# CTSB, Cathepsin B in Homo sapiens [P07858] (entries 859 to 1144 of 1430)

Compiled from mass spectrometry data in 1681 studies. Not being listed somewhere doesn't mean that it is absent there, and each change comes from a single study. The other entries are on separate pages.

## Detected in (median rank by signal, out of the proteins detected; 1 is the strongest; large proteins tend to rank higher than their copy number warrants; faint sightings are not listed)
MAST109 cells; no. 4500 of 8700 (1 study)
TIG-3 cells; no. 4000 of 6700 (1 study)
Mast97 cells; no. 4800 of 8700 (1 study)
RC-K8 cells; no. 4900 of 7800 (1 study)
D283 Med cells; no. 5500 of 9600 (1 study)
cultured breast cell line; no. 4700 of 6900 (1 study)
JJN-3 cells; no. 5200 of 8400 (1 study)

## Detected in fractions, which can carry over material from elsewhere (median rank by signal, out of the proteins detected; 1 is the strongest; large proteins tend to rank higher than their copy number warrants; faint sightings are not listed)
IMR-90 cells, lysosomes; no. 3 of 1300 (1 study)
engineered vascular tissue, soluble extract; no. 9 of 8100 (1 study)
LS1034 cells, culture medium; no. 13 of 5700 (1 study)
endometrial stromal cells, culture medium; no. 6 of 620 (1 study)
BT-549 cells, extracellular vesicles; no. 3 of 110 (1 study)
U937-derived macrophages, culture medium; no. 5 of 180 (1 study)
substantia nigra, neuromelanin granules; no. 16 of 1800 (1 study)
keratinocytes, culture medium; no. 15 of 1400 (2 studies, 6 to 24)
engineered vascular tissue, ECM-enriched extract (guanidine); no. 39 of 7800 (1 study)
BxPC-3 cells, culture medium; no. 26 of 2600 (1 study)
HS-5 cells, culture medium; no. 24 of 1900 (1 study)
SW480 cells, culture medium; no. 41 of 3700 (2 studies, 32 to 50)
iPSC-derived cardiomyocytes, culture medium; no. 34 of 1500 (1 study)
AsPC-1 cells, culture medium; no. 32 of 1300 (1 study)
K562 cells, lysosomes; no. 54 of 3700 (1 study)
colorectal cancer organoids, culture medium; no. 58 of 3700 (1 study)
A549 cells, late endosomes (Homo sapiens with Influenza A virus); no. 82 of 7200 (1 study)
foreskin fibroblasts, cytoplasm; no. 75 of 5900 (1 study)
dermal fibroblasts, culture medium; no. 27 of 540 (3 studies, 24 to 42)
circulating angiogenic cells, culture medium; no. 39 of 1100 (1 study)
A549 cells, culture medium; no. 66 of 2900 (2 studies, 46 to 85)
NBL-S cells, plasma membrane; no. 91 of 4800 (1 study)
dental pulp stem cells, culture medium; no. 69 of 2300 (1 study)
WI-26 fibroblasts, culture medium; no. 68 of 2000 (1 study)
ASC52telo cells, extracellular vesicles; no. 95 of 3700 (1 study)
monocyte-derived macrophages, culture medium; no. 48 of 930 (1 study)
HUVEC, culture medium; no. 97 of 3100 (1 study)
hBMSC-TERT cells, culture medium; no. 24 of 180 (1 study)
3D bone model, culture medium; no. 85 of 2300 (1 study)
brain microvascular endothelial cells, extracellular vesicles; no. 84 of 2200 (2 studies, 74 to 94)
HCC4011 cells, culture medium; no. 54 of 850 (1 study)
bone marrow mesenchymal stromal cells, culture medium; no. 83 of 1900 (1 study)
SH-SY5Y cells, mitochondria; no. 100 of 3000 (1 study)
nasal epithelial cells, mucus; no. 120 of 4000 (1 study)
monocyte-derived macrophages, cell surface; no. 59 of 890 (1 study)
HEK293T cells, lysosomes; no. 110 of 2700 (1 study)
mesenchymal stem cells, culture medium; no. 66 of 950 (1 study)
Caco-2 cells, culture medium; no. 98 of 2100 (2 studies, 65 to 130)
fibroblasts, organelles; no. 180 of 6700 (1 study)
fibroblasts, organelles (Homo sapiens with Murine respirovirus); no. 180 of 6700 (1 study)
adipose-derived mesenchymal stromal cells, culture medium; no. 67 of 870 (4 studies, 41 to 130)
substantia nigra pars compacta, neuromelanin granules; no. 81 of 1200 (1 study)
THP-1 macrophages, culture medium; no. 78 of 1100 (2 studies, 56 to 100)
HaCaT cells, culture medium; no. 78 of 980 (2 studies, 69 to 86)
bronchial epithelial cells, mucus; no. 160 of 4000 (1 study)
pancreatic stellate cells, culture medium; no. 120 of 2100 (1 study)
HBEC34-KT cells, culture medium; no. 95 of 1400 (1 study)
MIA PaCa-2 cells, culture medium; no. 130 of 2500 (3 studies, 33 to 210)
HPDE H6c7 cells, culture medium; no. 61 of 510 (1 study)
adipose-derived stem cells, culture medium; no. 77 of 700 (1 study)
liver, RIPA-soluble fraction; no. 140 of 2200 (1 study)
hTERT-RPE1 cells, culture medium; no. 71 of 540 (1 study)
U2OS cells, mitochondrial membranes; no. 190 of 3600 (1 study)
MDA-MB-231 cells, culture medium; no. 160 of 2700 (3 studies, 76 to 420)
LN-308 cells, culture medium; no. 100 of 1100 (1 study)
MIHA cells, extracellular vesicles; no. 140 of 1800 (1 study)
adipose-derived mesenchymal stem cells, culture medium; no. 53 of 270 (1 study)
pancreatic ductal adenocarcinoma cells, secretome; no. 180 of 3100 (1 study)
stem cells from human exfoliated deciduous teeth, culture medium; no. 150 of 2100 (1 study)
KM12L4a cells, culture medium; no. 170 of 2700 (1 study)
cancer-associated fibroblasts, culture medium; no. 160 of 2300 (2 studies, 62 to 260)
mesenchymal stromal cells, culture medium; no. 45 of 150 (1 study)
bone marrow mesenchymal stem cells, culture medium; no. 100 of 760 (2 studies, 41 to 170)
HEK293 cells, culture medium; no. 140 of 1300 (1 study)
urine, extracellular vesicles; no. 160 of 1700 (7 studies, 73 to 500)
metastatic melanoma tissue, extracellular vesicles; no. 310 of 6000 (1 study)
HEK293 cells, mitochondria; no. 220 of 3100 (4 studies, 180 to 550)
K562 cells, mitochondria insoluble fraction; no. 210 of 2700 (1 study)
A549 cells, early endosomes (Homo sapiens with Influenza A virus); no. 340 of 7400 (1 study)
HepG2 cells, culture medium; no. 140 of 1100 (1 study)
MHCC97L cells, culture medium; no. 140 of 1100 (1 study)
amniotic epithelial cells, culture medium; no. 120 of 890 (1 study)
K562 cells, lysosomal insoluble fraction; no. 250 of 3600 (1 study)
BJ fibroblasts, protein aggregates; no. 160 of 1500 (1 study)
amniotic mesenchymal stem cells, culture medium; no. 130 of 970 (1 study)
spinal microtissues, culture medium; no. 120 of 830 (1 study)
lung fibroblasts, extracellular matrix; no. 130 of 850 (1 study)
liver, RIPA-insoluble fraction; no. 170 of 1600 (1 study)
cancer-associated myofibroblasts, culture medium; no. 140 of 1000 (1 study)
fibroblasts, culture medium; no. 100 of 510 (2 studies, 91 to 120)
bronchial epithelial cells, apical secretome; no. 100 of 500 (1 study)
mesenchymal stromal cells, extracellular vesicles; no. 220 of 2200 (1 study)
cerebrospinal fluid, bead-enriched fraction; no. 180 of 1500 (1 study)
HNSCC cell lines, culture medium; no. 270 of 3000 (1 study)
osteochondral explant culture medium, culture medium; no. 110 of 450 (1 study)
fibroblasts, mitochondria-enriched membranes; no. 280 of 3100 (1 study)
colorectal cancer cell lines, culture medium; no. 320 of 4100 (1 study)
glioblastoma cells, culture medium; no. 250 of 2400 (1 study)
H1975 cells, culture medium; no. 180 of 1200 (1 study)
endometrial tumor, extracellular vesicles; no. 160 of 900 (1 study)
SH-SY5Y cells, plasma membrane; no. 360 of 4600 (1 study)
RKO cells, culture medium; no. 250 of 2200 (1 study)
adipocytes, culture medium; no. 220 of 1600 (1 study)
cerebrospinal fluid, depleted of abundant proteins; no. 210 of 1500 (2 studies, 200 to 220)
MDA-MB-231 cells, extracellular vesicles; no. 240 of 1900 (1 study)
breast cancer cell lines, culture medium; no. 220 of 1500 (1 study)
pancreatic cancer cell lines, culture medium; no. 320 of 2900 (2 studies, 120 to 520)
liver, S9 fraction; no. 170 of 850 (1 study)
PANC-1 cells, culture medium; no. 240 of 1600 (3 studies, 17 to 260)
U2OS cells, mitochondria; no. 270 of 2100 (1 study)
COLO 205 cells, culture medium; no. 280 of 2200 (1 study)
vascular smooth muscle cells, extracellular matrix; no. 130 of 480 (1 study)
myotubes, culture medium; no. 310 of 2500 (1 study)
N/TERT keratinocytes, culture medium; no. 170 of 740 (1 study)
umbilical vein endothelial cells, mitochondria; no. 340 of 2900 (1 study)
HT-29 cells, culture medium; no. 290 of 2200 (1 study)
breast fibroblasts, extracellular vesicles; no. 220 of 1100 (1 study)
SK-N-BE(2)-C cells, plasma membrane; no. 460 of 4900 (1 study)
iPSC-derived astrocytes, culture medium; no. 370 of 3100 (1 study)
kidney organoids, extracellular matrix; no. 400 of 3500 (1 study)
HCT116 cells, membranes; no. 420 of 3800 (1 study)
fibroblasts, mitochondria; no. 330 of 2300 (1 study)
carotid atherosclerotic plaque, extracellular vesicles; no. 230 of 1100 (1 study)
lung, insoluble fraction; no. 270 of 1400 (1 study)
bronchoalveolar lavage fluid, depleted of abundant proteins; no. 250 of 1200 (2 studies, 220 to 290)
NLF cells, plasma membrane; no. 480 of 4300 (1 study)
H2228 cells, culture medium; no. 270 of 1300 (1 study)
ARPE-19 cells, early endosomes; no. 380 of 2600 (1 study)
MHCCLM3 cells, extracellular vesicles; no. 290 of 1500 (1 study)
adipocytes, mitochondria; no. 340 of 2000 (1 study)
MDA-MB-468 cells, culture medium; no. 370 of 2400 (1 study)
kidney organoids, cellular fraction; no. 500 of 4100 (1 study)
SW480 cells, extracellular vesicles; no. 350 of 2000 (1 study)
LoVo cells, culture medium; no. 360 of 2100 (1 study)
hippocampus, lysis buffer extract; no. 530 of 4300 (1 study)
HPDE cells, culture medium; no. 360 of 2000 (1 study)
prefrontal cortex, extracellular vesicles; no. 240 of 820 (1 study)
liver, low-speed pellet; no. 500 of 3600 (1 study)
SW1573 cells, culture medium; no. 260 of 970 (1 study)
JEG-3 cells, extracellular vesicles; no. 340 of 1600 (1 study)
fibroblasts, nucleus; no. 690 of 6600 (1 study)
RPE1 cells, DNA-protein cross-links; no. 400 of 2200 (1 study)
MCF7 cells, extracellular vesicles; no. 440 of 2600 (1 study)
JEG-3 cells, extracellular vesicles (Homo sapiens with Zika virus); no. 350 of 1600 (1 study)
H3255 cells, culture medium; no. 250 of 840 (1 study)
K562 cells, mitochondria soluble fraction; no. 400 of 2200 (1 study)
trophectoderm stem cells, cell surface; no. 280 of 1000 (1 study)
MIA PaCa-2 cells, soluble fraction; no. 400 of 2000 (1 study)
retinal pigment epithelium, mitochondria-enriched fraction; no. 580 of 4100 (1 study)
vascular smooth muscle cells, extracellular vesicles; no. 560 of 3900 (1 study)
hemodialysis filter membrane eluate, eluate; no. 300 of 1000 (1 study)
glomerulus, cellular fraction; no. 440 of 2300 (1 study)
fibroblasts, nucleus (Homo sapiens with Murine respirovirus); no. 760 of 6600 (1 study)
pancreatic stellate cells, cell surface; no. 400 of 1800 (1 study)
N/TERT keratinocytes, cell surface; no. 510 of 2800 (1 study)
SUIT-2 cells, culture medium; no. 420 of 1900 (1 study)
MHCC97L cells, extracellular vesicles; no. 370 of 1500 (1 study)
blood plasma, depleted of abundant proteins; no. 460 of 2200 (3 studies, 300 to 650)
umbilical vein endothelial cells, mitochondria (Homo sapiens with Acinetobacter baumannii); no. 500 of 2600 (1 study)
cerebrospinal fluid, extracellular vesicles; no. 370 of 1300 (1 study)
skin, amyloid fibril extract; no. 450 of 1900 (1 study)
HCT116 cells, culture medium; no. 520 of 2400 (2 studies, 340 to 690)
HCT116 cells, cytoplasm; no. 580 of 3000 (2 studies, 470 to 690)
pancreatic cancer cell lines, cell surface; no. 640 of 3600 (1 study)
ascites, extracellular vesicles; no. 530 of 2400 (2 studies, 410 to 660)
HCC4018 cells, culture medium; no. 420 of 1500 (1 study)
hippocampus, RIPA buffer extract; no. 730 of 4200 (1 study)
liver, microsomes; no. 700 of 3800 (1 study)
breast adipose tissue, extracellular vesicles; no. 540 of 2300 (1 study)
HEK293T cells, mitochondria; no. 610 of 2800 (1 study)
amniotic fluid, extracellular vesicles; no. 680 of 3400 (2 studies, 500 to 870)
SK-N-AS cells, plasma membrane; no. 780 of 4400 (1 study)
MRC-5 cells, membranes; no. 510 of 1800 (2 studies, 220 to 800)
ARPE-19 cells, late endosomes; no. 610 of 2400 (1 study)
myoblasts, membranes; no. 680 of 3000 (1 study)
angular gyrus, sarkosyl-insoluble fraction; no. 790 of 4000 (1 study)
HEK293 cells, soluble fraction; no. 830 of 4300 (1 study)
IMR-90 cells, soluble fraction; no. 1100 of 7100 (1 study)
retina, lysis buffer extract; no. 850 of 4400 (1 study)
lung, soluble fraction; no. 620 of 2300 (1 study)
appendix, lysosome-enriched fraction; no. 600 of 2100 (1 study)
iPSC-derived cardiac fibroblast matrix, decellularized extracellular matrix; no. 1000 of 5700 (1 study)
glioblastoma cells, mitochondria-associated membranes; no. 1200 of 7500 (1 study)
foreskin fibroblasts, nucleus; no. 900 of 4500 (1 study)
MDA-MB-231 cells, membranes; no. 900 of 4300 (1 study)
neuroblastoma xenograft, plasma membrane; no. 910 of 4400 (1 study)
fibroblasts, cytosol (Homo sapiens with Murine respirovirus); no. 1100 of 5900 (1 study)
NGP cells, plasma membrane; no. 1000 of 5500 (1 study)
U2OS cells, mitochondria-enriched membranes; no. 900 of 3900 (1 study)
BEAS-2B cells, cytoplasm; no. 900 of 3800 (1 study)
MDA-MB-231 cells, cytosol; no. 960 of 4200 (1 study)
lung cancer cell lines, culture medium; no. 960 of 4100 (1 study)
HEK293F cells, cytoplasm; no. 1100 of 5700 (1 study)
K562 cells, mitochondria; no. 870 of 3100 (1 study)
fibroblasts, cytosol; no. 1300 of 6100 (1 study)
retina, RIPA buffer extract; no. 1100 of 4600 (1 study)
HCT116 cells, nucleus; no. 1200 of 4700 (1 study)
cerebral cortex, microvessels; no. 1800 of 6100 (1 study)

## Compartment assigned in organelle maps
lysosome; U2OS cells, Flp-In 293 cells, MRC-5 cells, fibroblasts, HFFF2 cells, liver, HEK293 cells, SGBS adipocytes, SGBS preadipocytes, iNeurons, CFBE41o- cells, A549 cells

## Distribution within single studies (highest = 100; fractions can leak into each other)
thyroid cancer cells 100, pleura cancer cell lines 91, skin cancer cell lines 64, central nervous system cancer cell lines 59, down to haematopoietic and lymphoid cancer cell lines 22
BT-549 cells 100, HCC1569 cells 81, HCC1937 cells 72, HCC1954 cells 54, down to LCC2 cells 32
HCC38 cells 100, HCC1143 cells 80, T47D cells 61, MDA-MB-157 cells 58, down to BT-20 cells 32
SUM185PE cells 100, HCC1937 cells 73, MDA-MB-231 cells 68, HCC1599 cells 58, down to MDA-MB-453 cells 35
cortical neurons 100, neural progenitor cells 34, induced pluripotent stem cells 13
Kupffer cells 100, hepatocytes 61, hepatic stellate cells 38, liver sinusoidal endothelial cells 15
foreskin fibroblasts 100, embryoid bodies 13, induced pluripotent stem cells 7
RKO cells 100, HT-29 cells 83, induced pluripotent stem cells 32
foreskin fibroblasts 100, embryoid bodies 30, embryonic stem cells 16
foreskin fibroblasts 100, embryoid bodies 53, embryonic stem cells 30
dermal fibroblasts culture medium 100, adipose-derived mesenchymal stromal cells culture medium 93, adipose-derived mesenchymal stromal cells extracellular vesicles 3, dermal fibroblasts extracellular vesicles 2
UT-7 cells 100, Mono-Mac-6 cells 91, MOLM-13 cells 85, MM6 cells 74, down to ME-1 cells 10
SK-MEL-1 cells 100, RPMI-7951 cells 21, SH-4 cells 18, SK-MEL-3 cells 8, down to A375 cells 4
COG-LL-355h cells 100, COG-LL-394h cells 80, DND-41 cells 54, TALL-104 cells 53, down to COG-LL-317 cells 11
KYSE-270 cells 100, SU.86.86 cells 98, TT cells 44, COR-L24 cells 9
AsPC-1 cells 100, MIA PaCa-2 cells 11, Hs 766T cells 10, PL45 cells 4
foreskin fibroblasts 100, 2102Ep cells 36, embryonic stem cells 6
HUVEC 100, iPSC-derived endothelial cells 65, induced pluripotent stem cells 7
fractions of trophectoderm stem cells: whole 100, nanovesicles 34, extracellular vesicles 33
CAL-33 cells 100, SK-N-AS cells 74, Jurkat cells 22, HEK293T cells 22
stromal vascular fraction 100, white adipose tissue 77, adipocytes 48
RPE1 cells 100, U2OS cells 65, HCT116 cells 17, HEK293T cells 7
HepG2 cells 100, SNU-387 cells 88, HuH-6 cells 53, HLE cells 46, down to HuH-1 cells 7
LPS141 cells 100, SK-MEL-2 cells 68, BLM cells 37, SK-MEL-147 cells 32, down to Jurkat cells 5
cancer-associated fibroblasts culture medium 100, colorectal cancer cell lines culture medium 90, pancreatic cancer cell lines culture medium 48, lung cancer cell lines culture medium 31
AsPC-1 cells 100, MIA PaCa-2 cells 69, SW1990 cells 43, HPAC cells 36, down to Panc 10.05 cells 10
HepG2 cells 100, GAMG cells 86, U2OS cells 72, LNCaP cells 45, down to MCF7 cells 6
HepG2 cells 100, SNU-387 cells 86, Huh-6 cells 53, HLE cells 46, down to HuH-1 cells 7
NCI-H1975 cells culture medium 100, NCI-H1437 cells culture medium 75, NCI-H23 cells culture medium 16
pancreatic stellate cells 100, PANC-1 and stellate cell co-culture 32, PANC-1 cells 16
pancreatic stellate cells 100, PANC-1 and stellate cell co-culture 22, PANC-1 cells 11
JHOC-5 cells 100, OVSAHO cells 62, NIH:OVCAR-3 cells 53, SK-OV-3 cells 44, down to A2780 cells 12
gastric tumor tissue 100, gastric tumor stroma 76, gastric tumor tissue immune cells 32
MCF10A cells 100, BT-549 cells 62, MDA-MB-231 cells 28
distal colon 100, proximal colon 91, terminal ileum 49
fractions of MDA-MB-231 cells: blebbisomes 100, motile vesicles 72, small extracellular vesicles 57, large extracellular vesicles 33

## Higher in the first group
6 Gy irradiation (48 h) vs untreated, in PBRM1 knockout cells [human 1BR3-hTERT immortalized fibroblasts]: 2.3x (n=2)
long-term zinc treatment vs untreated [human 22Rv1 prostate cancer cells]: 2.8x (n=3)
gemcitabine (20 nM, 24 h) vs untreated [human A375 melanoma cells]: 2x (n=3)
gefitinib (48 h) vs untreated, both with control siRNA [human A431 epidermoid carcinoma cells]: 1.6x (n=3)
bleomycin (60 ug/mL, 72 h) vs DMSO control [human A549 lung adenocarcinoma cells]: 1.7x (n=5)
dexamethasone (1 µM, 48 h) vs untreated [human A549 lung adenocarcinoma cells]: 1.5x (n=4)
TGF-β1 (2 ng/ml, days 7-13) vs untreated, both at day 13 [primary human alveolar type 2 epithelial cells cultured in decellularized human lung slices (newly synthesized proteins)]: 2.1x (n=4)
myelomeningocele vs healthy fetuses [amniotic fluid supernatant from human fetal pregnancies]: 1.6x (n=18)
24 h after induction vs uninduced, both DMSO vehicle [chromatin fraction of human BLaER1 cells]: 13x (n=3)
triple-negative breast tumor vs matched adjacent non-tumor tissue [surgically resected breast tissue from patients with triple-negative breast cancer]: 2.3x (n=9)
ERRα shRNA knockdown vs control shRNA [human Caki-1 clear cell renal carcinoma cells]: 1.6x (n=3)
hESC-macrophage engraftment vs no macrophages, day 3 [engineered cardiac microtissues from human embryonic stem cell-derived cardiomyocytes and fibroblasts]: 7.6x (n=7)
hESC-macrophage engraftment vs no macrophages, day 14 [engineered cardiac microtissues from human embryonic stem cell-derived cardiomyocytes and fibroblasts]: 5.7x (n=9)
day 25 vs day 0 of differentiation [human cerebral organoids derived from stem cells]: 1.5x (n=4)
day 70 vs day 0 of differentiation [human cerebral organoids derived from stem cells]: 1.6x (n=4)
day 120 vs day 0 of differentiation [human cerebral organoids derived from stem cells]: 1.6x (n=4)
96 h after BCR stimulation vs before stimulation [primary chronic lymphocytic leukemia B cells from peripheral blood of patients, cultured ex vivo]: 4.5x (n=6)
L37AY40A mutant anastellin (30 µM, 24 h) vs untreated [conditioned basal media from primary human coronary artery smooth muscle cells]: 1.5x (n=3)
neurons vs neural progenitor cells [cortical neurons differentiated from human induced pluripotent stem cells vs neural progenitor cells differentiated from human induced pluripotent stem cells]: 2.8x (n=6)
cortical organoids (IDMA medium) vs undifferentiated iPSCs [10-week cortical organoids differentiated from human induced pluripotent stem cells vs human induced pluripotent stem cells (UCLiOO017-A-1 line)]: 9.4x (n=3)
cortical organoids (BrainPhys medium) vs undifferentiated iPSCs [10-week cortical organoids differentiated from human induced pluripotent stem cells vs human induced pluripotent stem cells (UCLiOO017-A-1 line)]: 32x (n=3)
p62 knockdown vs control shRNA [cultured human cancer cells carrying mutant p53 R273H]: 1.7x (n=2)
p53 and p62 double knockdown vs control shRNA [cultured human cancer cells carrying mutant p53 R273H]: 1.5x (n=2)
Torin plus ATR inhibitor vs Torin alone [cultured human cells (FamC set)]: 1.7x (n=4)
Torin vs DMSO [cultured human cells (FamB set)]: 1.4x (n=4)
Torin plus ATR inhibitor vs Torin alone [cultured human cells (FamB set)]: 1.7x (n=4)
STM METTL3 inhibitor vs DMSO [secreted proteins in conditioned medium of cultured human cells]: 1.3x (n=4)
14 days of differentiation (PBS) vs undifferentiated [human neural stem cells differentiated in culture for 14 days vs human neural stem cells in culture]: 1.9x (n=3)
30 days of differentiation vs undifferentiated stem cells [human neocortex-derived neuroepithelial stem cell cultures]: 2.5x (n=3)
60 days of differentiation vs undifferentiated stem cells [human neocortex-derived neuroepithelial stem cell cultures]: 6.2x (n=3)
90 days of differentiation vs undifferentiated stem cells [human neocortex-derived neuroepithelial stem cell cultures]: 5.5x (n=3)
120 days of differentiation vs undifferentiated stem cells [human neocortex-derived neuroepithelial stem cell cultures]: 7.2x (n=2)
embryoid bodies vs iPSCs [embryoid bodies differentiated from human hi12 iPSCs vs human hi12 induced pluripotent stem cells]: 1.7x (n=3)
embryoid body differentiation vs undifferentiated stem cells [embryoid bodies differentiated from human H9 embryonic stem cells vs human H9 embryonic stem cells]: 1.8x (n=3)
embryoid body differentiation vs undifferentiated stem cells [embryoid bodies differentiated from human HS980 embryonic stem cells vs human HS980 embryonic stem cells]: 1.7x (n=3)
differentiated glioma cells vs glioma stem-like cells [conditioned medium of patient-derived human glioblastoma cell lines MGG4, MGG6 and MGG8]: 26x (n=3)
YRDC knockdown vs control knockdown, both in high threonine medium [human GSC456 glioblastoma stem cells]: 2.3x (n=4)
filaggrin shRNA knockdown vs scrambled shRNA control [human HaCaT keratinocyte cells transduced with lentiviral shRNA]: 2.1x (n=4)
gefitinib-resistant HCC827/GR vs parental HCC827 [human HCC827 lung adenocarcinoma cells]: 1.8x (n=3)
TGFB1 (10 ng/mL, 48 h) vs untreated [human HCCLM3 hepatocellular carcinoma cells]: 1.6x (n=3)
MRPS27 knockout vs wild type [human HEK293 cells]: 1.9x (n=4)
COX6B1 knockout vs wild type [human HEK293 cells]: 1.8x (n=3)
ATP5F1B knockout vs wild type [human HEK293 cells]: 2.3x (n=3)
hypoxia (1% O2, 1 week) vs normoxia (21% O2) [human HEK293 wild-type cells]: 1.8x (n=3)
ATPAF1, ATPAF2 and FMC1 triple knockout vs wild type [mitoplasts from human HEK293 cells]: 2.2x (n=2)
chronic heat stress 39 °C for 4 days vs 37 °C, wild type [human HEK293T cells]: 2.6x (n=3)
chronic heat stress 39 °C for 4 days vs 37 °C, Hsp90α knockout [human HEK293T cells]: 1.7x (n=3)
chronic heat stress 39 °C for 4 days vs 37 °C, Hsp90β knockout [human HEK293T cells]: 2.3x (n=3)
14 days on 2D polystyrene vs day 0 [CD34-positive hematopoietic stem cells from mobilized peripheral blood of healthy donors, expanded in vitro]: 2x (n=4)
5 µM tebufenpyrad (24 h) vs DMSO solvent control [culture medium of differentiated human HepaRG cells]: 1.5x (n=3)
serum-free substitute vs fetal bovine serum at seeding, 2 weeks culture [3D spheroids of primary human hepatocytes]: 1.9x (n=4)
venetoclax-azacitidine resistant subline vs parental [human HL-60 acute myeloid leukemia cells]: 3.3x (n=4)
sodium butyrate (0.5 mM, 5 days) vs undifferentiated [human HL-60 clone 15 cells]: 3x (n=4)
sodium butyrate plus IL-5 (5 days) vs undifferentiated [human HL-60 clone 15 cells]: 3.7x (n=4)